# Lipid species in cultured human Hodgkin lymphoma cell lines

Hodgkin lymphoma cell lines from a large cancer cell line collection were grown in standard serum-containing media without treatment. After washing, lipids were extracted with cold isopropanol and a fixed panel of lipid species was measured by targeted liquid chromatography–mass spectrometry. Different lines were grown in different base media, so the profile mixes several lines and culture conditions.

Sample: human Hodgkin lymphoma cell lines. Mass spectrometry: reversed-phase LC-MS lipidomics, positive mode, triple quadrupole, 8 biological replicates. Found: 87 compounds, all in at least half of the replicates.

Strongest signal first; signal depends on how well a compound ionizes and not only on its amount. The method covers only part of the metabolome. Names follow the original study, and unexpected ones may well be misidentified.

1. PC 34:1
2. PC 32:1
3. PC 36:2
4. PC 34:2
5. SM 34:1;O2
6. PC 36:1
7. SM 40:1;O2
8. PC 32:0
9. PC 36:4
10. PC 38:5
11. PC 36:3
12. SM with a 22:1 acyl chain
13. SM with a 24:1 acyl chain
14. PC 38:4
15. PC 38:6
16. TG 52:2
17. LPC 16:0
18. SM 34:2;O2
19. PC 38:2
20. LPC 18:0
21. PC 32:2
22. LPC 20:3 [found in 7 of 8]
23. SM with a 14:0 acyl chain
24. TG 54:3
25. TG 50:1
26. TG 52:3
27. TG 52:1 [found in 7 of 8]
28. TG 54:2
29. TG 56:6
30. TG 56:5
31. TG 54:4
32. CE 18:1
33. TG 50:2
34. TG 56:7
35. TG 58:7
36. TG 56:8
37. LPC 20:4 [found in 7 of 8]
38. SM with a 18:0 acyl chain
39. PC 34:3 [found in 7 of 8]
40. TG 54:5
41. TG 54:6
42. TG 48:1 [found in 7 of 8]
43. LPC 18:1
44. TG 58:6
45. CE 20:4
46. TG 52:4
47. SM with a 24:0 acyl chain [found in 6 of 8]
48. SM with a 18:1 acyl chain
49. TG 54:7
50. TG 56:3
51. LPE 18:0
52. TG 56:4
53. PC 34:4 [found in 7 of 8]
54. CE 18:2
55. TG 58:8
56. TG 52:5
57. SM with a 18:2 acyl chain [found in 7 of 8]
58. TG 50:3
59. TG 48:2
60. PC 40:6 [found in 6 of 8]
61. DG 36:1
62. LPE 22:6
63. DG 34:1 [found in 7 of 8]
64. TG 48:0 [found in 6 of 8]
65. CE 22:6 [found in 6 of 8]
66. CE 16:1
67. DG 34:2
68. TG 50:0 [found in 6 of 8]
69. TG 54:1 [found in 5 of 8]
70. LPE 18:1 [found in 7 of 8]
71. CE 16:0
72. TG 46:1 [found in 5 of 8]
73. TG 56:2 [found in 6 of 8]
74. TG 46:0 [found in 4 of 8]
75. DG 36:2 [found in 6 of 8]
76. CE 20:5 [found in 7 of 8]
77. LPE 16:0 [found in 7 of 8]
78. CE 20:3 [found in 7 of 8]
79. CE 18:0 [found in 7 of 8]
80. LPE 20:4 [found in 6 of 8]
81. LPC 22:6 [found in 4 of 8]
82. LPC 16:1 [found in 5 of 8]
83. CE 18:3 [found in 5 of 8]
84. TG 48:3 [found in 4 of 8]
85. CE 14:0 [found in 6 of 8]
86. LPC 14:0 [found in 4 of 8]
87. LPC 18:2 [found in 4 of 8]

Phosphatidylcholines such as PC 34:1, PC 32:1 and PC 36:2 give the strongest signals, followed by sphingomyelins, which fits these lipids' role as the main building blocks of cell membranes. Triglycerides and cholesteryl esters, the storage lipids of lipid droplets, appear at lower levels. Signal strength in a targeted assay also depends on how well each lipid class ionizes, so rankings across classes are only approximate.